Title: Serum paraoxonase/lactonase 3 (PON3) in Homo sapiens [Q15166]

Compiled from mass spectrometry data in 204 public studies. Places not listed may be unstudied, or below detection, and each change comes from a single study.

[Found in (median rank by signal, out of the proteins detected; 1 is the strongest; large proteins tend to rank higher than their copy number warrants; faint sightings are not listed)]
* carotid atherosclerotic plaque	#210 of 4400 (1 study)
* surgical drain fluid	#140 of 1700 (1 study)
* synovial fluid	#110 of 490 (1 study)
* primary hepatocytes	#370 of 4900 (3 studies, 350 to 490)
* drain fluid	#210 of 1500 (1 study)
* amniotic fluid	#260 of 1800 (1 study)
* aortic valve	#410 of 3800 (1 study)
* hepatocytes	#400 of 3500 (7 studies, 290 to 700)
* blood serum	#160 of 400 (21 studies, middle half 120 to 280)
* liver	#560 of 4700 (20 studies, middle half 340 to 710)
* liver spheroids	#520 of 3700 (2 studies, 300 to 750)
* blood plasma	#180 of 390 (37 studies, middle half 130 to 240)
* follicular fluid	#290 of 980 (1 study)
* hepatocyte spheroids	#520 of 3200 (3 studies, 480 to 880)
* gingival crevicular fluid (Homo sapiens with microbial community)	#460 of 2500 (1 study)
* blood	#680 of 3400 (1 study)
* cerebrospinal fluid	#460 of 960 (6 studies, 380 to 600)
* liver metastasis	#1300 of 7000 (1 study)
* bronchoalveolar lavage fluid	#690 of 1800 (1 study)
* metastatic pancreatic ductal adenocarcinoma tumor	#1500 of 7000 (1 study)
* Huh7 cells (Homo sapiens with MERS coronavirus)	#1500 of 6900 (1 study)
* skull bone marrow	#1400 of 4300 (1 study)
* tear fluid	#1100 of 2400 (3 studies, 830 to 1500)
* bile duct	#1600 of 4600 (1 study)
* ABC-1 cells	#1400 of 3300 (1 study)
* ovarian tumor	#2400 of 8900 (1 study)
* TT cells	#2300 of 8100 (1 study)
* ovary	#1200 of 2300 (1 study)
* MKN45 cells	#1300 of 2400 (1 study)
* skull	#2100 of 5100 (1 study)
* HepaRG cells	#1400 of 2200 (2 studies, 1300 to 1400)
* tonsil	#1400 of 2200 (1 study)
* thyroid	#1400 of 2200 (1 study)
* A549 cells (Homo sapiens with Influenza A virus)	#2600 of 7100 (4 studies, 2200 to 3800)
* Huh7 cells (Homo sapiens with SARS coronavirus)	#2600 of 6500 (1 study)
* H441 cells	#2800 of 7600 (3 studies, 1700 to 3200)
* MDA-MB-468 cells	#3400 of 11000 (1 study)
* A549 cells (Homo sapiens with Simian adenovirus Y25 with Severe acute respiratory syndrome coronavirus 2)	#2700 of 6400 (1 study)
* A549-ACE2 cells	#2700 of 6300 (1 study)
* breast tumor	#2200 of 4100 (1 study)
* CaOV3 cells	#2500 of 5000 (1 study)
* A549-hACE2 cells	#2900 of 6700 (1 study)
* glioblastoma	#2400 of 4300 (2 studies, 1500 to 3200)
* A549-ACE2 cells (Homo sapiens with Severe acute respiratory syndrome coronavirus 2)	#2900 of 6300 (1 study)
* pelvis bone marrow	#2700 of 5500 (1 study)
* pheochromocytoma cells	#2200 of 3600 (1 study)
* A549-hACE2 cells (Homo sapiens with Severe acute respiratory syndrome coronavirus 2)	#3200 of 6700 (1 study)
* A549 cells	#3300 of 7300 (18 studies, middle half 2700 to 4300)
* head and neck squamous cell carcinoma tumor	#3700 of 9200 (1 study)
* testis	#3000 of 5700 (1 study)
* HPAF-II cells	#2900 of 4900 (1 study)
* lung tumor	#3500 of 6800 (2 studies, 3000 to 3900)
* MDA-MB-231 cells	#2900 of 4700 (3 studies, 2000 to 4900)
* HepG2 cells	#3900 of 7800 (11 studies, middle half 3200 to 4600)
* KM12L4a cells	#3400 of 5600 (1 study)
* pleura	#3400 of 5500 (1 study)
* vertebra	#3500 of 5700 (1 study)
* Caco-2 cells	#3400 of 5200 (1 study)
* adrenal gland	#3800 of 6300 (1 study)
* SU.86.86 cells	#4300 of 7900 (1 study)
* lung	#4600 of 8800 (3 studies, 3600 to 6100)
* colorectal tumor	#4900 of 10000 (1 study)
* T47D cells	#4200 of 6900 (1 study)
* Huh7 cells	#4500 of 7900 (6 studies, 1700 to 5500)
* Huh7 cells (Homo sapiens with Severe acute respiratory syndrome coronavirus 2)	#4700 of 7600 (1 study)
* KYSE-270 cells	#5000 of 8300 (1 study)
* pancreatic islets	#4800 of 6900 (1 study)
* 293T cells	#5200 of 7600 (1 study)
* 293T cells (Homo sapiens with Severe acute respiratory syndrome coronavirus 2)	#5200 of 7600 (1 study)

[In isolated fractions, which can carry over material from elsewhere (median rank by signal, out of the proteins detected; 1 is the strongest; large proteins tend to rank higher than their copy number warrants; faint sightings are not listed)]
* blood plasma, HDL	#32 of 200 (1 study)
* liver, microsomes	#190 of 3800 (1 study)
* blood plasma, depleted of abundant proteins	#150 of 1600 (11 studies, middle half 92 to 360)
* blood serum, depleted of abundant proteins	#140 of 960 (4 studies, 93 to 220)
* blood plasma, extracellular vesicles	#140 of 930 (5 studies, 59 to 210)
* cerebrospinal fluid, bead-enriched fraction	#250 of 1300 (1 study)
* liver, RIPA-soluble fraction	#340 of 2200 (1 study)
* liver, low-speed pellet	#550 of 3600 (1 study)

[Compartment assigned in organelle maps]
* endoplasmic reticulum (UniProt gives secreted and extracellular space)	A549 cells

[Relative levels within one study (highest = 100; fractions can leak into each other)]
* liver cancer cell lines 100, lung cancer cell lines 63, upper aerodigestive tract cancer cell lines 37, large intestine cancer cell lines 30, down to prostate cancer cell lines 18
* SK-BR-3 cells 100, HCC1569 cells 77, HCC70 cells 46, HCC1187 cells 44, down to MCF7 cells 27
* T47D cells 100, HCC38 cells 76, HCC1419 cells 58, HCC1143 cells 51, down to SUM149PT cells 38
* TT cells 100, SU.86.86 cells 26, KYSE-270 cells 17, COR-L24 cells 1
* PLC/PRF/5 cells 100, Hep3B cells 45, HuH-1 cells 21, Huh7 cells 18, down to HepG2 cells 16
* PLC/PRF/5 cells 100, Hep3B cells 45, HuH-1 cells 21, Huh7 cells 18, down to PH5CH-LTm cells 1
* fractions of blood plasma: whole 100, depleted of abundant proteins 63, extracellular vesicles 18

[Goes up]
* PR8 wild-type influenza A virus infection vs mock [human A549 cells]: 1.5x (n=6)
* PR8 virus with NS1 F103/M106 infection vs mock [human A549 cells]: 1.8x (n=6)
* 4 Gy ionizing radiation vs unirradiated, both PRDX6 knockdown [human A549 lung carcinoma cells]: 2x (n=3)
* term vs second trimester gestation [extracellular vesicles isolated from human amniotic fluid]: 2.8x (n=6)
* 3 months postpartum vs third trimester of pregnancy [serum from mothers in a mother-infant cohort]: 2.3x (n=22)
* 12 months of age vs 3 months of age [serum from infants in a mother-infant cohort]: 2.3x (n=22)
* subarachnoid hemorrhage vs control [cerebrospinal fluid from human patients]: 1.7x (n=4)
* hepatocellular carcinoma vs intrahepatic cholangiocarcinoma on normal liver [fresh-frozen tumour tissue from patients with liver or bile duct cancers]: 6x (n=6)
* reconditioning with whole blood vs decellularized [tissue-engineered human veins]: 3.3x (n=15)

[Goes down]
* COVID-19 pneumonia vs healthy donors [Top14 abundant-protein-depleted blood plasma from adult humans]: 2x (n=10)
* pulmonary arterial hypertension vs healthy control [blood plasma from adult humans]: 1.6x (n=76)
* COVID-19 patients vs healthy controls [high-abundance-protein-depleted serum from adult humans]: 1.5x (n=7)
* ARDS vs healthy controls [serum from human adults]: 3x (n=5)
* leakage vs no leakage on postoperative day 4 [postoperative abdominal drain fluid of patients after gastrointestinal surgery, postoperative day 4]: 2.7x (n=8)
* hepatocellular carcinoma tumor vs adjacent non-tumor tissue [liver tissue from patients with hepatocellular carcinoma]: 5x (n=124)
* hepatocellular carcinoma tumor vs matched adjacent non-tumor tissue [liver tissue of hepatocellular carcinoma patients]: 4.8x (n=8)
* lymphocyte-rich hepatocellular carcinoma vs adjacent normal tissue [formalin-fixed paraffin-embedded liver tissue from patients with hepatocellular carcinoma]: 1.7x (n=13)
* hepatocellular carcinoma tumor vs adjacent non-tumorous liver [immune cell-depleted cell pellets (tumor, hepatocyte and stromal cells) from liver tissue of patients with hepatocellular carcinoma]: 2.4x (n=29)
* severe alcohol-related hepatitis vs healthy liver [RIPA-soluble protein fraction of human liver tissue]: 5.1x (n=11)
* alcohol-related cirrhosis vs healthy liver [RIPA-soluble protein fraction of human liver tissue]: 2.5x (n=11)
* severe alcohol-related hepatitis vs healthy liver [RIPA-insoluble protein fraction of human liver tissue]: 2.8x (n=11)
* squamous cell carcinoma vs adenocarcinoma [early-stage non-small cell lung cancer tumours]: 1.9x (n=32)
* large cell neuroendocrine carcinoma vs adenocarcinoma [early-stage non-small cell lung cancer tumours]: 2x (n=10)

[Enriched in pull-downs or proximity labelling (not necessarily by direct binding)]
* ILS-1 probe with UV crosslinking vs DMSO [avidin pull-downs of the soluble fraction from human A549 cells]: 5.3x (n=6)
* OxPAPC liposome pull-down vs PAPC liposome pull-down, SDS eluate [streptavidin-bead pull-downs from pooled human blood plasma]: 3x (n=3)
* guanidine-extracted ECM-enriched fraction vs tissue lysis buffer soluble fraction [engineered vascular tissues (fibrin-based 3D hydrogels) from primary human aortic smooth muscle cells, deglycosylated]: 7.9x (n=7)
* x-alk-IAA probe with UV vs without UV [neutravidin pull-downs of clicked probe-labeled proteins from human epithelial cancer cells]: quantified only in x-alk-IAA UV (n=4)
* anti-IGF2BP3 pull-down vs control IgG, DMSO vehicle [anti-IGF2BP3 or control IgG immunoprecipitates from human HCT116 cells]: quantified only in IGF2BP3 DMSO (n=3)
* anti-IGF2BP3 pull-down vs control IgG, tunicamycin [anti-IGF2BP3 or control IgG immunoprecipitates from human HCT116 cells]: quantified only in IGF2BP3 tunicamycin (n=3)
* anti-IGF2BP3 pull-down with RNase wash vs control IgG, DMSO vehicle [anti-IGF2BP3 or control IgG immunoprecipitates from human HCT116 cells]: quantified only in IGF2BP3 DMSO RNase (n=3)
* wild-type envelope pull-down vs control pull-down [anti-FLAG pull-downs from human Huh7 cells expressing FLAG-tagged dengue virus envelope protein]: quantified only in Huh7 WT E (n=3)
* E273T envelope pull-down vs control pull-down [anti-FLAG pull-downs from human Huh7 cells expressing FLAG-tagged dengue virus envelope protein]: quantified only in Huh7 E273T (n=3)

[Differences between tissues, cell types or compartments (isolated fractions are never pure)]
* hepatic stellate cells vs hepatocytes [Homo sapiens]: quantified only in Hepatocytes (n=3)
* HepG2 cells vs PH5CH hepatocytes [Homo sapiens]: quantified only in HepG2 (n=3)
* KURAMOCHI vs CAOV3 cells [Homo sapiens]: quantified only in CAOV3 (n=6)
* liver sinusoidal endothelial cells vs hepatocytes [Homo sapiens]: quantified only in Hepatocytes (n=3)
* skull vs pelvis [Homo sapiens]: 3.7x higher (n=15)
* skull vs vertebra [Homo sapiens]: 1.7x higher (n=15)